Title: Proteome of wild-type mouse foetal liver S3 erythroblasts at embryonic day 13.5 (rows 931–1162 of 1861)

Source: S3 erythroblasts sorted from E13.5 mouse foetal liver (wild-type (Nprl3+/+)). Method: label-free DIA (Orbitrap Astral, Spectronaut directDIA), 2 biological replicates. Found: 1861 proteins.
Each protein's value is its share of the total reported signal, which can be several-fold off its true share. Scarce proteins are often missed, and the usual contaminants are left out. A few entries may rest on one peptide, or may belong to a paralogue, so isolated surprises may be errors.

Rank	Symbol	Protein	Abundance (ppm)	Found in
931	Naa50	N-alpha-acetyltransferase 50	61	2/2
932	Rpia	Ribose-5-phosphate isomerase	61	2/2
933	Fgb	Fibrinogen beta chain	61	2/2
934	Pdcd6ip	Programmed cell death 6-interacting protein	61	2/2
935	Sucla2	Succinate--CoA ligase [ADP-forming] subunit beta, mitochondrial	61	2/2
936	Bmp2k	BMP-2-inducible protein kinase	61	2/2
937	Alyref	THO complex subunit 4	61	2/2
938	Atp6v1e1	V-type proton ATPase subunit E 1	61	2/2
939	Cops3	COP9 signalosome complex subunit 3	60	2/2
940	Chmp4b	Charged multivesicular body protein 4b	60	2/2
941	Uqcrb	Cytochrome b-c1 complex subunit 7	60	1/2
942	Htra2	Serine protease HTRA2, mitochondrial	60	2/2
943	Mdc1	Mediator of DNA damage checkpoint protein 1	60	2/2
944	Atp5mk	ATP synthase F(0) complex subunit k, mitochondrial	60	2/2
945	Krt19	Keratin, type I cytoskeletal 19	60	2/2
946	Cars1	Cysteine--tRNA ligase, cytoplasmic	60	2/2
947	Smurf1	E3 ubiquitin-protein ligase SMURF1	60	2/2
948	Hnrnph2	Heterogeneous nuclear ribonucleoprotein H2	59	2/2
949	C7	Complement component C7	59	2/2
950	Nup98	Nuclear pore complex protein Nup98-Nup96	59	2/2
951	Myef2	Myelin expression factor 2	59	2/2
952	Hnrnpul1	Heterogeneous nuclear ribonucleoprotein U-like protein 1	59	2/2
953	Sub1	Activated RNA polymerase II transcriptional coactivator p15	58	2/2
954	Mpst	3-mercaptopyruvate sulfurtransferase	58	2/2
955	Uqcr10	Cytochrome b-c1 complex subunit 9	58	2/2
956	Psmb7	Proteasome subunit beta type-7	58	2/2
957	Tomm20	Mitochondrial import receptor subunit TOM20 homolog	58	2/2
958	Atp5mg	ATP synthase F(0) complex subunit g, mitochondrial	57	2/2
959	Spata24	Spermatogenesis-associated protein 24	57	2/2
960	Crlf3	Cytokine receptor-like factor 3	57	2/2
961	Fip1l1	Pre-mRNA 3'-end-processing factor FIP1	57	2/2
962	Rbm38	RNA-binding protein 38	57	2/2
963	Tpx2	Targeting protein for Xklp2	57	2/2
964	Snw1	SNW domain-containing protein 1	57	2/2
965	Pacsin2	Protein kinase C and casein kinase substrate in neurons protein 2	57	2/2
966	Dnajb4	DnaJ homolog subfamily B member 4	57	2/2
967	Gabarapl2	Gamma-aminobutyric acid receptor-associated protein-like 2	57	2/2
968	Celf1	CUGBP Elav-like family member 1	56	2/2
969	Sec22b	Vesicle-trafficking protein SEC22b	56	2/2
970	Fam210b	Protein FAM210B, mitochondrial	56	1/2
971	Eef1e1	Eukaryotic translation elongation factor 1 epsilon-1	56	2/2
972	Arf4	ADP-ribosylation factor 4	56	2/2
973	Hal	Histidine ammonia-lyase	55	2/2
974	Eif2b1	Translation initiation factor eIF2B subunit alpha	55	2/2
975	Ak3	GTP:AMP phosphotransferase AK3, mitochondrial	55	2/2
976	Tmod1	Tropomodulin-1	55	2/2
977	Anp32e	Acidic leucine-rich nuclear phosphoprotein 32 family member E	55	2/2
978	Nop14	Nucleolar protein 14	54	2/2
979	Apex1	DNA repair nuclease/redox regulator APEX1	54	2/2
980	Ufm1	Ubiquitin-fold modifier 1	54	2/2
981	Dnm1l	Dynamin-1-like protein	54	2/2
982	Gstm5	Glutathione S-transferase Mu 5	54	2/2
983	Strap	Serine-threonine kinase receptor-associated protein	54	2/2
984	Tfg	Q9PB1 domain-containing protein	54	2/2
985	Lap3	Cytosol aminopeptidase	54	2/2
986	Arpc1a	Actin-related protein 2/3 complex subunit 1A	54	2/2
987	Sart1	U4/U6.U5 tri-snRNP-associated protein 1	53	2/2
988	Dpm1	Dolichol-phosphate mannosyltransferase subunit 1	53	2/2
989	Uba2	SUMO-activating enzyme subunit 2	53	2/2
990	Blvra	Biliverdin reductase A	53	2/2
991	Ubl5	Ubiquitin-like protein 5	53	2/2
992	Bri3bp	BRI3-binding protein	53	2/2
993	Nusap1	Nucleolar and spindle-associated protein 1	53	2/2
994	Fam162a	Protein FAM162A	53	1/2
995	Ik	Protein Red	53	1/2
996	Ndufa2	NADH dehydrogenase [ubiquinone] 1 alpha subcomplex subunit 2	53	2/2
997	Kif15	Kinesin-like protein KIF15	53	2/2
998	Nup50	Nuclear pore complex protein Nup50	52	2/2
999	Rrs1	Ribosome biogenesis regulatory protein homolog	52	2/2
1000	Smim1	Small integral membrane protein 1	52	2/2
1001	Sumo2/Sumo3	Small ubiquitin-related modifier 2	52	2/2
1002	Rnps1	RNA-binding protein with serine-rich domain 1	52	2/2
1003	Casp3	Caspase-3	52	2/2
1004	Zranb2	Zinc finger Ran-binding domain-containing protein 2	52	2/2
1005	Dad1	Dolichyl-diphosphooligosaccharide--protein glycosyltransferase subunit DAD1	52	2/2
1006	Emd	Emerin	52	2/2
1007	Luc7l3	Luc7-like protein 3	52	2/2
1008	F2	Prothrombin	51	2/2
1009	Actl6a	Actin-like protein 6A	51	1/2
1010	Etfdh	Electron transfer flavoprotein-ubiquinone oxidoreductase, mitochondrial	51	2/2
1011	Csrp1	Cysteine and glycine-rich protein 1	51	1/2
1012	Smchd1	Structural maintenance of chromosomes flexible hinge domain-containing protein 1	50	2/2
1013	Ckap5	Cytoskeleton-associated protein 5	50	2/2
1014	Larp4b	La-related protein 4B	50	2/2
1015	Pbdc1	Protein PBDC1	50	2/2
1016	Hyou1	Hypoxia up-regulated protein 1	50	2/2
1017	Gfm1	Elongation factor G, mitochondrial	50	2/2
1018	Prpf40a	Pre-mRNA-processing factor 40 homolog A	50	2/2
1019	Vapa	Vesicle-associated membrane protein-associated protein A	50	2/2
1020	Eif4e	Eukaryotic translation initiation factor 4E	50	2/2
1021	Cnot1	CCR4-NOT transcription complex subunit 1	50	2/2
1022	Tspan8	Tetraspanin-8	50	2/2
1023	Dchs1	Protocadherin-16	50	2/2
1024	Eif2ak1	Eukaryotic translation initiation factor 2-alpha kinase 1	50	2/2
1025	Psme2	Proteasome activator complex subunit 2	49	2/2
1026	Pum1	Pumilio homolog 1	49	2/2
1027	Gata1	Erythroid transcription factor	49	2/2
1028	Pak2	Serine/threonine-protein kinase PAK 2	49	2/2
1029	Aurkb	Aurora kinase B	49	2/2
1030	Samm50	Sorting and assembly machinery component 50 homolog	49	2/2
1031	Pithd1	PITH domain-containing protein 1	49	2/2
1032	Mesd	LRP chaperone MESD	49	2/2
1033	Lgals1	Galectin-1	49	2/2
1034	Pard3	Partitioning defective 3 homolog	49	1/2
1035	Ndufb10	NADH dehydrogenase [ubiquinone] 1 beta subcomplex subunit 10	48	2/2
1036	Pip4k2c	Phosphatidylinositol 5-phosphate 4-kinase type-2 gamma	48	2/2
1037	Parp1	Poly [ADP-ribose] polymerase 1	48	2/2
1038	Nup205	A0A0J9Nucleoporin 205	48	2/2
1039	Sf3a2	Splicing factor 3A subunit 2	48	2/2
1040	Tmco1	Calcium load-activated calcium channel	48	2/2
1041	Bud31	Protein BUD31 homolog	48	2/2
1042	Lsm6	U6 snRNA-associated Sm-like protein LSm6	48	2/2
1043	Fdps	Farnesyl pyrophosphate synthase	48	2/2
1044	Mthfd2	Bifunctional methylenetetrahydrofolate dehydrogenase/cyclohydrolase, mitochondrial	48	1/2
1045	Glod4	Glyoxalase domain-containing protein 4	48	2/2
1046	Sod2	Superoxide dismutase [Mn], mitochondrial	48	2/2
1047	Gnai2	Guanine nucleotide-binding protein G(i) subunit alpha-2	48	2/2
1048	Yme1l1	ATP-dependent zinc metalloprotease YME1L1	48	1/2
1049	Psmb2	Proteasome subunit beta type-2	48	2/2
1050	Cops2	COP9 signalosome complex subunit 2	48	2/2
1051	Srp54	Signal recognition particle subunit SRP54	47	2/2
1052	Cpsf6	Cleavage and polyadenylation specificity factor subunit 6	47	1/2
1053	Tars3	Threonine--tRNA ligase 2, cytoplasmic	47	2/2
1054	Prmt5	Protein arginine N-methyltransferase 5	46	2/2
1055	Ndufs7	NADH dehydrogenase [ubiquinone] iron-sulfur protein 7, mitochondrial	46	2/2
1056	Rrbp1	Ribosome-binding protein 1	46	1/2
1057	Snx1	Sorting nexin-1	46	2/2
1058	Cyp11a1	Cholesterol side-chain cleavage enzyme, mitochondrial	46	1/2
1059	Hsd17b4	Peroxisomal multifunctional enzyme type 2	46	2/2
1060	Smarcc1	SWI/SNF complex subunit SMARCC1	46	1/2
1061	Ubxn4	UBX domain-containing protein 4	46	2/2
1062	Copb1	Coatomer subunit beta	45	2/2
1063	Tyms	Thymidylate synthase	45	2/2
1064	Pdia2	Protein disulfide-isomerase A2	45	2/2
1065	Bcl2l1	Bcl-2-like protein 1	45	2/2
1066	Usp39	Ubiquitin carboxyl-terminal hydrolase 39	45	2/2
1067	Acat1	Acetyl-CoA acetyltransferase, mitochondrial	45	2/2
1068	Rnf123	E3 ubiquitin-protein ligase RNF123	45	1/2
1069	Tubb6	Tubulin beta-6 chain	45	1/2
1070	Prxl2a	Peroxiredoxin-like 2A	45	1/2
1071	Ptrh2	Peptidyl-tRNA hydrolase 2, mitochondrial	45	2/2
1072	Pgam5	Serine/threonine-protein phosphatase PGAM5, mitochondrial	44	2/2
1073	Rbm25	RNA-binding protein 25	44	2/2
1074	Tgfbi	Transforming growth factor-beta-induced protein ig-h3	44	2/2
1075	Glrx5	Glutaredoxin-related protein 5, mitochondrial	44	2/2
1076	Tmx2	Thioredoxin-related transmembrane protein 2	44	2/2
1077	Cap1	Adenylyl cyclase-associated protein 1	44	1/2
1078	Cox17	Cytochrome c oxidase copper chaperone	44	2/2
1079	Pno1	RNA-binding protein PNO1	44	2/2
1080	Pdlim1	PDZ and LIM domain protein 1	44	2/2
1081	Ppp1r7	Protein phosphatase 1 regulatory subunit 7	44	2/2
1082	Adk	Adenosine kinase	43	2/2
1083	Nucks1	Nuclear ubiquitous casein and cyclin-dependent kinase substrate 1	43	2/2
1084	Srrm1	Serine/arginine repetitive matrix protein 1	43	2/2
1085	Otub1	Ubiquitin thioesterase OTUB1	43	2/2
1086	M6pr	Cation-dependent mannose-6-phosphate receptor	43	2/2
1087	F5	Coagulation factor V	43	2/2
1088	Rhag	Ammonium transporter Rh type A	43	1/2
1089	Prmt1	Protein arginine N-methyltransferase 1	43	2/2
1090	Arpc4	Actin-related protein 2/3 complex subunit 4	43	2/2
1091	Metap1	Methionine aminopeptidase 1	43	2/2
1092	Sec11a	Signal peptidase complex catalytic subunit SEC11A	42	2/2
1093	Pzp	Pregnancy zone protein	42	2/2
1094	Ubr4	E3 ubiquitin-protein ligase UBR4	42	1/2
1095	Vps33a	Vacuolar protein sorting-associated protein 33A	42	1/2
1096	Pml	Protein PML	42	2/2
1097	Csnk2a1	Casein kinase II subunit alpha	42	1/2
1098	Emg1	Ribosomal RNA small subunit methyltransferase NEP1	42	2/2
1099	Hat1	Histone acetyltransferase type B catalytic subunit	42	2/2
1100	Dync1i2	Cytoplasmic dynein 1 intermediate chain 2	42	2/2
1101	Pspc1	Paraspeckle component 1	41	2/2
1102	Hint1	Adenosine 5'-monophosphoramidase HINT1	41	2/2
1103	Ctps1	CTP synthase 1	41	2/2
1104	Mtch2	Mitochondrial carrier homolog 2	41	2/2
1105	Hgfac	Hepatocyte growth factor activator serine protease	41	2/2
1106	Bcl2l13	Bcl-2-like protein 13	41	2/2
1107	Tmed9	Transmembrane emp24 domain-containing protein 9	41	2/2
1108	Rrp12	RRP12-like protein	41	2/2
1109	Tpp2	Tripeptidyl-peptidase 2	41	2/2
1110	Ndufa7	NADH dehydrogenase [ubiquinone] 1 alpha subcomplex subunit 7	41	2/2
1111	Vbp1	Prefoldin subunit 3	41	2/2
1112	Nup107	Nuclear pore complex protein Nup107	41	2/2
1113	Wdr46	WD repeat-containing protein 46	41	2/2
1114	Yy1	Transcriptional repressor protein YY1	40	2/2
1115	Lnpk	Endoplasmic reticulum junction formation protein lunapark	40	2/2
1116	Nt5c2	Cytosolic purine 5'-nucleotidase	40	2/2
1117	Tbca	Tubulin-specific chaperone A	40	2/2
1118	Gls	Glutaminase kidney isoform, mitochondrial	40	2/2
1119	Pmpca	Mitochondrial-processing peptidase subunit alpha	40	2/2
1120	Slc25a11	Mitochondrial 2-oxoglutarate/malate carrier protein	40	2/2
1121	Fkbp1a	Peptidyl-prolyl cis-trans isomerase FKBP1A	40	2/2
1122	Clint1	Clathrin interactor 1	40	2/2
1123	Aqp1	Aquaporin-1	40	2/2
1124	Hnrnpr	A2Heterogeneous nuclear ribonucleoprotein R	40	2/2
1125	Slc16a3	Monocarboxylate transporter 4	40	2/2
1126	Ndufa13	NADH dehydrogenase [ubiquinone] 1 alpha subcomplex subunit 13	40	2/2
1127	Polr2c	DNA-directed RNA polymerase II subunit RPB3	40	2/2
1128	Sumo1	Small ubiquitin-related modifier 1	40	2/2
1129	Ctsz	Cathepsin Z	40	2/2
1130	Ssbp1	Single-stranded DNA-binding protein, mitochondrial	40	2/2
1131	Pwp2	Periodic tryptophan protein 2 homolog	39	2/2
1132	Galk1	Galactokinase	39	2/2
1133	Plrg1	Pleiotropic regulator 1	39	2/2
1134	Ppa1	Inorganic pyrophosphatase	39	2/2
1135	Cfdp1	Craniofacial development protein 1	39	2/2
1136	Serf2	Small EDRK-rich factor 2	39	2/2
1137	Efemp1	EGF-containing fibulin-like extracellular matrix protein 1	39	2/2
1138	Rrp1	Ribosomal RNA processing protein 1 homolog A	39	2/2
1139	Pin4	Peptidyl-prolyl cis-trans isomerase NIMA-interacting 4	39	2/2
1140	Ero1a	ERO1-like protein alpha	39	2/2
1141	Ppil1	Peptidyl-prolyl cis-trans isomerase-like 1	39	2/2
1142	Sdcbp	Syntenin-1	39	1/2
1143	Znf207	BUB3-interacting and GLEBS motif-containing protein ZNF207	38	2/2
1144	Vps26a	Vacuolar protein sorting-associated protein 26A	38	2/2
1145	Cops5	COP9 signalosome complex subunit 5	38	2/2
1146	Pdcd10	Programmed cell death protein 10	38	2/2
1147	Lrrc47	Leucine-rich repeat-containing protein 47	38	2/2
1148	Dhrs4	Dehydrogenase/reductase SDR family member 4	38	2/2
1149	Incenp	Inner centromere protein	38	2/2
1150	Cfb	Complement factor B	38	2/2
1151	Vasp	Vasodilator-stimulated phosphoprotein	38	2/2
1152	Bag6	Large proline-rich protein BAG6	38	2/2
1153	Pmvk	Phosphomevalonate kinase	38	2/2
1154	Tmed10	Transmembrane emp24 domain-containing protein 10	38	2/2
1155	Rbx1	E3 ubiquitin-protein ligase RBX1	38	2/2
1156	Tnpo2	Transportin-2	37	2/2
1157	Dlgap5	Disks large-associated protein 5	37	2/2
1158	Ndufa12	NADH dehydrogenase [ubiquinone] 1 alpha subcomplex subunit 12	37	2/2
1159	Usp10	Ubiquitin carboxyl-terminal hydrolase 10	37	2/2
1160	Chordc1	Cysteine and histidine-rich domain-containing protein 1	37	2/2
1161	Pfas	Phosphoribosylformylglycinamidine synthase	37	2/2
1162	Jpt2	Jupiter microtubule associated homolog 2	37	2/2